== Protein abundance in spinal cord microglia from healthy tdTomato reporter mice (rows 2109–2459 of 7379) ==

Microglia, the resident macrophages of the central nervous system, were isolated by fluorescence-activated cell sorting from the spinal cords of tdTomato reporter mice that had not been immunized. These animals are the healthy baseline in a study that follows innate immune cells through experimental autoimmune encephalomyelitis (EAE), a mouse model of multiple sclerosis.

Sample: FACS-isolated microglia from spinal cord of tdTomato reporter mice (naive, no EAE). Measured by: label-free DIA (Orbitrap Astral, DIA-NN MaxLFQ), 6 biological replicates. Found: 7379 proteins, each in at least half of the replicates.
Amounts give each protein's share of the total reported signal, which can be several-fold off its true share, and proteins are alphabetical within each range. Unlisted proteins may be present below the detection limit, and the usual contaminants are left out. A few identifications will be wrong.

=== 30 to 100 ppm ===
gene	accession	description
Abraxas2	Q3TCJ1	BRISC complex subunit Abraxas 2
Acot2	Q9QYR9	Acyl-coenzyme A thioesterase 2, mitochondrial
Acp1	Q9D358	Low molecular weight phosphotyrosine protein phosphatase
Acsl4	Q9QUJ7	Long-chain-fatty-acid--CoA ligase 4
Actr10	Q9QZB7	Actin-related protein 10
Add1	Q9QYC0	Alpha-adducin
Adss2	P46664	Adenylosuccinate synthetase isozyme 2
Aimp1	P31230	Aminoacyl tRNA synthase complex-interacting multifunctional protein 1
Aldh3b1	Q80VQ0	Aldehyde dehydrogenase family 3 member B1
Arap1	Q4LDD4	Arf-GAP with Rho-GAP domain, ANK repeat and PH domain-containing protein 1
Arb2a	Q3TNH5	Cotranscriptional regulator ARB2A
Arfip1	G5E8V9	Arfaptin-1
Arhgap12	Q8C0D4	Rho GTPase-activating protein 12
Arhgef7	Q9ES28	Rho guanine nucleotide exchange factor 7
Arsg	Q3TYD4	Arylsulfatase G
Atp2c1	Q80XR2	Calcium-transporting ATPase type 2C member 1
Atp6v0a2	P15920	V-type proton ATPase 116 kDa subunit a 2
Atp6v1d	P57746	V-type proton ATPase subunit D
Bacc1	Q9DCT6	BPTF-associated chromatin complex component 1
Baz2b	A2AUY4	Bromodomain adjacent to zinc finger domain protein 2B
Brix1	Q9DCA5	Ribosome biogenesis protein BRX1 homolog
Btf3	Q64152	Transcription factor BTF3
C4b	P01029	Complement C4-B
Capn2	O08529	Calpain-2 catalytic subunit
Cat	P24270	Catalase
Cbr3	Q8K354	Carbonyl reductase [NADPH] 3
Cd63	P41731	CD63 antigen
Celf2	Q9Z0H4	CUGBP Elav-like family member 2
Cfap20	Q8BTU1	Cilia- and flagella-associated protein 20
Clic4	Q9QYB1	Chloride intracellular channel protein 4
Coasy	Q9DBL7	Bifunctional coenzyme A synthase
Cope	O89079	Coatomer subunit epsilon
Cops4	O88544	COP9 signalosome complex subunit 4
Coro2a	Q8C0P5	Coronin-2A
Cpt1a	P97742	Carnitine O-palmitoyltransferase 1, liver isoform
Crk	Q64010	Adapter molecule crk
Csnk2b	P67871	Casein kinase II subunit beta
Ctsl	P06797	Procathepsin L
Cul4b	A2A432	Cullin-4B
Cul5	Q9D5V5	Cullin-5
Cwc25	Q9DBF7	Pre-mRNA-splicing factor CWC25 homolog
Cybb	Q61093	NADPH oxidase 2
Ddx18	Q8K363	ATP-dependent RNA helicase DDX18
Dera	Q91YP3	Deoxyribose-phosphate aldolase
Dip2b	Q3UH60	Disco-interacting protein 2 homolog B
Dnaja2	Q9QYJ0	DnaJ homolog subfamily A member 2
Dpy19l1	A6X919	Protein C-mannosyl-transferase DPY19L1
Drg2	Q9QXB9	Developmentally-regulated GTP-binding protein 2
Ecpas	Q6PDI5	Proteasome adapter and scaffold protein ECM29
Edc4	Q3UJB9	Enhancer of mRNA-decapping protein 4
Eefsec	Q9JHW4	Selenocysteine-specific elongation factor
Eif4b	Q8BGD9	Eukaryotic translation initiation factor 4B
Exoc1	Q8R3S6	Exocyst complex component 1
Exoc5	Q3TPX4	Exocyst complex component 5
Fam3c	Q91VU0	Protein FAM3C
Far1	Q922J9	Fatty acyl-CoA reductase 1
Fbxo2	Q80UW2	F-box only protein 2
Fhod1	Q6P9Q4	FH1/FH2 domain-containing protein 1
Fis1	Q9CQ92	Mitochondrial fission 1 protein
Flii	Q9JJ28	Protein flightless-1 homolog
Fmnl2	A2APV2	Formin-like protein 2
Frmd4b	Q920B0	FERM domain-containing protein 4B
Galc	P54818	Galactocerebrosidase
Gapvd1	Q6PAR5	GTPase-activating protein and VPS9 domain-containing protein 1
Gba1	P17439	Lysosomal acid glucosylceramidase
Gcdh	Q60759	Glutaryl-CoA dehydrogenase, mitochondrial
Ghitm	Q91VC9	Growth hormone-inducible transmembrane protein
Glb1	P23780	Beta-galactosidase
Glo1	Q9CPU0	Lactoylglutathione lyase
Gls	D3Z7P3	Glutaminase kidney isoform, mitochondrial
Gmppa	Q922H4	Mannose-1-phosphate guanylyltransferase regulatory subunit alpha
Gns	Q8BFR4	N-acetylglucosamine-6-sulfatase
Gpd1	P13707	Glycerol-3-phosphate dehydrogenase [NAD(+)], cytoplasmic
Gripap1	Q8VD04	GRIP1-associated protein 1
Grpel1	Q99LP6	GrpE protein homolog 1, mitochondrial
Gtf2f1	Q3THK3	General transcription factor IIF subunit 1
Gtf3c1	Q8K284	General transcription factor 3C polypeptide 1
Hsph1	Q61699	Heat shock protein 105 kDa
Ice1	E9Q286	Little elongation complex subunit 1
Ide	Q9JHR7	Insulin-degrading enzyme
Ik	Q9Z1M8	Protein Red
Itfg1	Q99KW9	T-cell immunomodulatory protein
Itpr3	P70227	Inositol 1,4,5-trisphosphate-gated calcium channel ITPR3
Kat8	Q9D1P2	Histone acetyltransferase KAT8
Lmf2	Q8C3X8	Lipase maturation factor 2
Lrch3	Q8BVU0	DISP complex protein LRCH3
Ltn1	Q6A009	E3 ubiquitin-protein ligase listerin
Luc7l	Q9CYI4	Putative RNA-binding protein Luc7-like 1
Mapre2	Q8R001	Microtubule-associated protein RP/EB family member 2
Mbd2	Q9Z2E1	Methyl-CpG-binding domain protein 2
Mbnl2	Q8C181	Muscleblind-like protein 2
Mccc1	Q99MR8	Methylcrotonoyl-CoA carboxylase subunit alpha, mitochondrial
Mcts1	Q9DB27	Malignant T-cell-amplified sequence 1
Mcu	Q3UMR5	Calcium uniporter protein, mitochondrial
Mef2d	Q63943	Myocyte-specific enhancer factor 2D
Metap2	O08663	Methionine aminopeptidase 2
Mmut	P16332	Methylmalonyl-CoA mutase, mitochondrial
Mon2	Q80TL7	Protein MON2 homolog
Mpc2	Q9D023	Mitochondrial pyruvate carrier 2
Mrto4	Q9D0I8	mRNA turnover protein 4 homolog
Nasp	Q99MD9	Nuclear autoantigenic sperm protein
Naxd	Q9CZ42	ATP-dependent (S)-NAD(P)H-hydrate dehydratase
Ncam1	P13595	Neural cell adhesion molecule 1
Ndc1	Q8VCB1	Nucleoporin NDC1
Ndufa2	Q9CQ75	NADH dehydrogenase [ubiquinone] 1 alpha subcomplex subunit 2
Ndufa6	Q9CQZ5	NADH dehydrogenase [ubiquinone] 1 alpha subcomplex subunit 6
Ndufs8	Q8K3J1	NADH dehydrogenase [ubiquinone] iron-sulfur protein 8, mitochondrial
Nfs1	Q9Z1J3	Cysteine desulfurase
Nipbl	Q6KCD5	Nipped-B-like protein
Nisch	Q80TM9	Nischarin
Nlrx1	Q3TL44	NLR family member X1
Nrdc	Q8BHG1	Nardilysin
Nrf1	Q9WU00	Nuclear respiratory factor 1
Nsfl1c	Q9CZ44	NSFL1 cofactor p47
Nup214	Q80U93	Nuclear pore complex protein Nup214
Oard1	Q8R5F3	ADP-ribose glycohydrolase OARD1
Osbpl11	Q8CI95	Oxysterol-binding protein-related protein 11
P4ha1	Q60715	Prolyl 4-hydroxylase subunit alpha-1
Paox	Q8C0L6	Peroxisomal N(1)-acetyl-spermine/spermidine oxidase
Parp12	Q8BZ20	Protein mono-ADP-ribosyltransferase PARP12
Pcyt2	Q922E4	Ethanolamine-phosphate cytidylyltransferase
Pdcd4	Q61823	Programmed cell death protein 4
Pdk3	Q922H2	[Pyruvate dehydrogenase (acetyl-transferring)] kinase isozyme 3, mitochondrial
Pepd	Q11136	Xaa-Pro dipeptidase
Pes1	Q9EQ61	Pescadillo homolog
Pgp	Q8CHP8	Glycerol-3-phosphate phosphatase
Pik3r1	P26450	Phosphatidylinositol 3-kinase regulatory subunit alpha
Pip4k2b	Q80XI4	Phosphatidylinositol 5-phosphate 4-kinase type-2 beta
Plin3	Q9DBG5	Perilipin-3
Pmm2	Q9Z2M7	Phosphomannomutase 2
Polr2c	P97760	DNA-directed RNA polymerase II subunit RPB3
Ppan	Q91YU8	Suppressor of SWI4 1 homolog
Ppid	Q9CR16	Peptidyl-prolyl cis-trans isomerase D
Ppm1b	P36993	Protein phosphatase 1B
Ppp1r12a	Q9DBR7	Protein phosphatase 1 regulatory subunit 12A
Prpsap1	Q9D0M1	Phosphoribosyl pyrophosphate synthase-associated protein 1
Prrc1	Q3UPH1	Protein PRRC1
Ptdss1	Q99LH2	Phosphatidylserine synthase 1
Ptk2b	Q9QVP9	Protein-tyrosine kinase 2-beta
Ptpn9	O35239	Tyrosine-protein phosphatase non-receptor type 9
Pum3	Q8BKS9	Pumilio homolog 3
Q3TQI7	Q3TQI7	Splicing factor C9orf78 homolog
Rab11fip5	Q8R361	Rab11 family-interacting protein 5
Rabggta	Q9JHK4	Geranylgeranyl transferase type-2 subunit alpha
Rap2c	Q8BU31	Ras-related protein Rap-2c
Rasa4	Q6PFQ7	Ras GTPase-activating protein 4
Rbm15	Q0VBL3	RNA-binding protein 15
Rbm28	Q8CGC6	RNA-binding protein 28
Rcor1	Q8CFE3	REST corepressor 1
Rdh11	Q9QYF1	Retinol dehydrogenase 11
Rdh14	Q9ERI6	Retinol dehydrogenase 14
Rmc1	Q8VC42	Regulator of MON1-CCZ1 complex
Rpf2	Q9JJ80	Ribosome production factor 2 homolog
Rpl36	P47964	Large ribosomal subunit protein eL36
S100b	P50114	Protein S100-B
Sdf2l1	Q9ESP1	Stromal cell-derived factor 2-like protein 1
Sec14l2	Q99J08	SEC14-like protein 2
Sec16a	E9QAT4	Protein transport protein Sec16A
Sec23ip	Q6NZC7	SEC23-interacting protein
Sec63	Q8VHE0	Translocation protein SEC63 homolog
Seh1l	Q8R2U0	Nucleoporin SEH1
Sel1l	Q9Z2G6	Protein sel-1 homolog 1
Selenbp1	P17563	Methanethiol oxidase
Septin11	Q8C1B7	Septin-11
Setd3	Q91WC0	Actin-histidine N-methyltransferase
Sf3a2	Q62203	Splicing factor 3A subunit 2
Sf3b5	Q923D4	Splicing factor 3B subunit 5
Sgpp1	Q9JI99	Sphingosine-1-phosphate phosphatase 1
Sh3glb1	Q9JK48	Endophilin-B1
Slc15a4	Q91W98	Solute carrier family 15 member 4
Smarce1	O54941	SWI/SNF-related matrix-associated actin-dependent regulator of chromatin subfamily E member 1
Smpd4	Q6ZPR5	Sphingomyelin phosphodiesterase 4
Snx20	Q9D2Y5	Sorting nexin-20
Sort1	Q6PHU5	Sortilin
Sri	Q6P069	Sorcin
Stard3nl	Q9DCI3	STARD3 N-terminal-like protein
Stat5a	P42230	Signal transducer and activator of transcription 5A
Stim1	P70302	Stromal interaction molecule 1
Stip1	Q60864	Stress-induced-phosphoprotein 1
Stk38	Q91VJ4	Serine/threonine-protein kinase 38
Stx18	Q8VDS8	Syntaxin-18
Suclg2	Q9Z2I8	Succinate--CoA ligase [GDP-forming] subunit beta, mitochondrial
Tbc1d5	Q80XQ2	TBC1 domain family member 5
Tcea1	P10711	Transcription elongation factor A protein 1
Terf2	O35144	Telomeric repeat-binding factor 2
Tgtp2/Tgtp1	Q3T9E4	T-cell-specific guanine nucleotide triphosphate-binding protein 2
Thumpd3	P97770	tRNA (guanine(6)-N(2))-methyltransferase THUMP3
Tlr7	P58681	Toll-like receptor 7
Tma7	Q8K003	Translation machinery-associated protein 7
Tomm70	Q9CZW5	Mitochondrial import receptor subunit TOM70
Tor3a	Q9ER38	Torsin-3A
Tppp	Q7TQD2	Tubulin polymerization-promoting protein
Trappc11	B2RXC1	Trafficking protein particle complex subunit 11
Trmt1	Q3TX08	tRNA (guanine(26)-N(2))-dimethyltransferase
Ube2d2	P62838	Ubiquitin-conjugating enzyme E2 D2
Ube2i	P63280	SUMO-conjugating enzyme UBC9
Ubr4	A2AN08	E3 ubiquitin-protein ligase UBR4
Ufsp2	Q99K23	Ufm1-specific protease 2
Usp34	Q6ZQ93	Ubiquitin carboxyl-terminal hydrolase 34
Usp9x	P70398	Ubiquitin carboxyl-terminal hydrolase 9X
Virma	A2AIV2	Protein virilizer homolog
Washc2	Q6PGL7	WASH complex subunit 2
Wdfy4	E9Q2M9	WD repeat- and FYVE domain-containing protein 4
Wdr26	Q8C6G8	WD repeat-containing protein 26
Ythdf2	Q91YT7	YTH domain-containing family protein 2
Zc3hc1	Q80YV2	Zinc finger C3HC-type protein 1
Znf326	O88291	DBIRD complex subunit ZNF326

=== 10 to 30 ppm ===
symbol	accession	protein name
Abcb6	Q9DC29	ATP-binding cassette sub-family B member 6
Abhd16a	Q9Z1Q2	Phosphatidylserine lipase ABHD16A
Acsl6	Q91WC3	Long-chain-fatty-acid--CoA ligase 6
Anapc1	P53995	Anaphase-promoting complex subunit 1
Aqr	Q8CFQ3	RNA helicase aquarius
Arhgap25	Q8BYW1	Rho GTPase-activating protein 25
Arhgap5	P97393	Rho GTPase-activating protein 5
Arl3	Q9WUL7	ADP-ribosylation factor-like protein 3
Arl6ip6	Q8BH07	ADP-ribosylation factor-like protein 6-interacting protein 6
Atf1	P81269	Cyclic AMP-dependent transcription factor ATF-1
Atg7	Q9D906	Ubiquitin-like modifier-activating enzyme ATG7
Atp6v1e1	P50518	V-type proton ATPase subunit E 1
B4galt5	Q9JMK0	Beta-1,4-galactosyltransferase 5
Baz1a	O88379	Bromodomain adjacent to zinc finger domain protein 1A
Bckdk	O55028	Branched-chain alpha-ketoacid dehydrogenase kinase
Bnip1	Q6QD59	Vesicle transport protein SEC20
C3ar1	O09047	C3a anaphylatoxin chemotactic receptor
Cds2	Q99L43	Phosphatidate cytidylyltransferase 2
Celf1	P28659	CUGBP Elav-like family member 1
Cfh	P06909	Complement factor H
Chmp3	Q9CQ10	Charged multivesicular body protein 3
Cir1	Q9DA19	Corepressor interacting with RBPJ 1
Clptm1	Q8VBZ3	Putative lipid scramblase CLPTM1
Cops5	O35864	COP9 signalosome complex subunit 5
Crnkl1	P63154	Crooked neck-like protein 1
Ctnna1	P26231	Catenin alpha-1
Cyb5b	Q9CQX2	Cytochrome b5 type B
Dbi	P31786	Acyl-CoA-binding protein
Ddrgk1	Q80WW9	DDRGK domain-containing protein 1
Denr	Q9CQJ6	Density-regulated protein
Dgkz	Q80UP3	Diacylglycerol kinase zeta
Dync1li1	Q8R1Q8	Cytoplasmic dynein 1 light intermediate chain 1
Dync1li2	Q6PDL0	Cytoplasmic dynein 1 light intermediate chain 2
Eogt	Q8BYW9	EGF domain-specific O-linked N-acetylglucosamine transferase
Epb41	P48193	Protein 4.1
Ero1a	Q8R180	ERO1-like protein alpha
Exoc6b	A6H5Z3	Exocyst complex component 6B
Exoc7	O35250	Exocyst complex component 7
Exoc8	Q6PGF7	Exocyst complex component 8
Fam114a2	Q8VE88	Protein FAM114A2
Fam50a	Q9WV03	Protein FAM50A
Fam91a1	Q3UVG3	Protein FAM91A1
Fig4	Q91WF7	Polyphosphoinositide phosphatase
Fuca2	Q99KR8	Plasma alpha-L-fucosidase
Gfpt1	P47856	Glutamine--fructose-6-phosphate aminotransferase [isomerizing] 1
Golga5	Q9QYE6	Golgin subfamily A member 5
Gosr2	O35166	Golgi SNAP receptor complex member 2
Gpr107	Q8BUV8	Protein GPR107
Gtf2b	P62915	Transcription initiation factor IIB
Gtf3c4	Q8BMQ2	General transcription factor 3C polypeptide 4
Hnrnpdl	Q9Z130	Heterogeneous nuclear ribonucleoprotein D-like
Hpf1	Q8CFE2	Histone PARylation factor 1
Hras	Q61411	GTPase HRas
Iah1	Q9DB29	Isoamyl acetate-hydrolyzing esterase 1 homolog
Ifitm3	Q9CQW9	Interferon-induced transmembrane protein 3
IntS13	Q8QZV7	Integrator complex subunit 13
Ipo9	Q91YE6	Importin-9
Iqgap2	Q3UQ44	Ras GTPase-activating-like protein IQGAP2
Itch	Q8C863	E3 ubiquitin-protein ligase Itchy
Lancl1	O89112	Glutathione S-transferase LANCL1
Lgals3	P16110	Galectin-3
Lims1	Q99JW4	LIM and senescent cell antigen-like-containing domain protein 1
Lmf1	Q3U3R4	Lipase maturation factor 1
Lsm12	Q9D0R8	Protein LSM12
Man1a1	P45700	Mannosyl-oligosaccharide 1,2-alpha-mannosidase IA
Man2b2	O54782	Epididymis-specific alpha-mannosidase
Mboat7	Q8CHK3	Membrane-bound acylglycerophosphatidylinositol O-acyltransferase MBOAT7
Mia2	Q91ZV0	Melanoma inhibitory activity protein 2
Mmgt1	Q8K273	ER membrane protein complex subunit 5
Mpst	Q99J99	3-mercaptopyruvate sulfurtransferase
Mrps27	Q8BK72	Small ribosomal subunit protein mS27
Mta1	Q8K4B0	Metastasis-associated protein MTA1
Mycbp2	Q7TPH6	E3 ubiquitin-protein ligase MYCBP2
Myef2	Q8C854	Myelin expression factor 2
Nadk2	Q8C5H8	NAD kinase 2, mitochondrial
Ncbp2	Q9CQ49	Nuclear cap-binding protein subunit 2
Ndufa5	Q9CPP6	NADH dehydrogenase [ubiquinone] 1 alpha subcomplex subunit 5
Ndufb2	Q9CPU2	NADH dehydrogenase [ubiquinone] 1 beta subcomplex subunit 2, mitochondrial
Ndufb8	Q9D6J5	NADH dehydrogenase [ubiquinone] 1 beta subcomplex subunit 8, mitochondrial
Nek9	Q8K1R7	Serine/threonine-protein kinase Nek9
Nln	Q91YP2	Neurolysin, mitochondrial
Nmral1	Q8K2T1	NmrA-like family domain-containing protein 1
Nrde2	Q80XC6	Nuclear exosome regulator NRDE2
Nrm	Q8VC65	Nurim
Nudt5	Q9JKX6	ADP-sugar pyrophosphatase
Nup85	Q8R480	Nuclear pore complex protein Nup85
Oas1a	P11928	2'-5'-oligoadenylate synthase 1A
Olfml3	Q8BK62	Olfactomedin-like protein 3
Pdxdc1	Q99K01	Pyridoxal-dependent decarboxylase domain-containing protein 1
Pgap1	Q3UUQ7	GPI inositol-deacylase
Pik3c2a	Q61194	Phosphatidylinositol 4-phosphate 3-kinase C2 domain-containing subunit alpha
Plcb3	P51432	1-phosphatidylinositol 4,5-bisphosphate phosphodiesterase beta-3
Plcl2	Q8K394	Inactive phospholipase C-like protein 2
Ppox	P51175	Protoporphyrinogen oxidase
Prxl2b	Q9DB60	Prostamide/prostaglandin F synthase
Ptpn2	Q06180	Tyrosine-protein phosphatase non-receptor type 2
Pus1	Q9WU56	Pseudouridylate synthase 1 homolog
Pus10	Q9D3U0	tRNA pseudouridine synthase Pus10
Pxk	Q8BX57	PX domain-containing protein kinase-like protein
Q9D937	Q9D937	Uncharacterized protein C11orf98 homolog
Rab29	Q91YQ1	Ras-related protein Rab-7L1
Rab9a	Q9R0M6	Ras-related protein Rab-9A
Rasal3	Q8C2K5	RAS protein activator like-3
Rcsd1	Q3UZA1	CapZ-interacting protein
Rfc2	Q9WUK4	Replication factor C subunit 2
Rhot1	Q8BG51	Mitochondrial Rho GTPase 1
Rmdn3	Q3UJU9	Regulator of microtubule dynamics protein 3
Rnf2	Q9CQJ4	E3 ubiquitin-protein ligase RING2
Sdcbp	O08992	Syntenin-1
Serpinb6	Q60854	Serpin B6
Sh3bp1	P55194	SH3 domain-binding protein 1
Skp1	Q9WTX5	S-phase kinase-associated protein 1
Smarcd1	Q61466	SWI/SNF-related matrix-associated actin-dependent regulator of chromatin subfamily D member 1
Snrpc	Q62241	U1 small nuclear ribonucleoprotein C
Spart	Q8R1X6	Spartin
Spata13	Q5DU57	Spermatogenesis-associated protein 13
Sptlc1	O35704	Serine palmitoyltransferase 1
Srbd1	Q497V5	S1 RNA-binding domain-containing protein 1
Stat5b	P42232	Signal transducer and activator of transcription 5B
Strn	O55106	Striatin
Stx16	Q8BVI5	Syntaxin-16
Suds3	Q8BR65	Sin3 histone deacetylase corepressor complex component SDS3
Taok3	Q8BYC6	Serine/threonine-protein kinase TAO3
Tbc1d17	Q8BYH7	TBC1 domain family member 17
Tbc1d9b	Q5SVR0	TBC1 domain family member 9B
Themis2	Q91YX0	Protein THEMIS2
Tlr2	Q9QUN7	Toll-like receptor 2
Tpd52l2	Q9CYZ2	Tumor protein D54
Ttll12	Q3UDE2	Tubulin--tyrosine ligase-like protein 12
Uba6	Q8C7R4	Ubiquitin-like modifier-activating enzyme 6
Ube2e2	Q91W82	Ubiquitin-conjugating enzyme E2 E2
Ube2h	P62257	Ubiquitin-conjugating enzyme E2 H
Ubxn1	Q922Y1	UBX domain-containing protein 1
Upf2	A2AT37	Regulator of nonsense transcripts 2
Usp15	Q8R5H1	Ubiquitin carboxyl-terminal hydrolase 15
Uvrag	Q8K245	UV radiation resistance-associated protein
Vnn1	Q9Z0K8	Pantetheinase
Vps39	Q8R5L3	Vam6/Vps39-like protein
Vrk3	Q8K3G5	Serine/threonine-protein kinase VRK3
Wapl	Q65Z40	Wings apart-like protein homolog
Xpo4	Q9ESJ0	Exportin-4
Ybx1	P62960	Y-box-binding protein 1
Zc3hav1	Q3UPF5	Zinc finger CCCH-type antiviral protein 1
Zfpl1	Q9DB43	Zinc finger protein-like 1